Putative outer membrane efflux protein (BT_2040) in Bacteroides thetaiotaomicron [Q8A646]

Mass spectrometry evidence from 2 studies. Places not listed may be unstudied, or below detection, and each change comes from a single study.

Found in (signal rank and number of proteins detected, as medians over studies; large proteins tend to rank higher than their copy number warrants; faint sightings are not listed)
• cultured cells — #1400 of 2200 (1 study)

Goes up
• Bacteroides thetaiotaomicron VPI-5482 cultures in minimal medium | egg-white protein vs glucose as sole carbon source | 3.3-fold (n=3)
• Bacteroides thetaiotaomicron VPI-5482 cultures in minimal medium | mucin vs glucose as sole carbon source | 3.2-fold (n=3)
• Bacteroides thetaiotaomicron VPI-5482 cultures in minimal medium | soy protein vs glucose as sole carbon source | 2.9-fold (n=3)
• Bacteroides thetaiotaomicron VPI-5482 cultures in minimal medium | yeast protein vs glucose as sole carbon source | 3.6-fold (n=3)
• whole cells of Bacteroides thetaiotaomicron VPI-5482 | BT1221 (G6PDH) deletion vs wild type | 3.3-fold (n=6)
• whole cells of Bacteroides thetaiotaomicron VPI-5482 | rokA (glucokinase) deletion vs wild type | 3-fold (n=5)
• whole cells of Bacteroides thetaiotaomicron VPI-5482 | rokA deletion in ppGpp0 background vs ppGpp0 alone | 1.8-fold (n=6)

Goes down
• whole cells of Bacteroides thetaiotaomicron VPI-5482 | ppGpp0 in rokA deletion vs rokA deletion alone | 1.9-fold (n=5)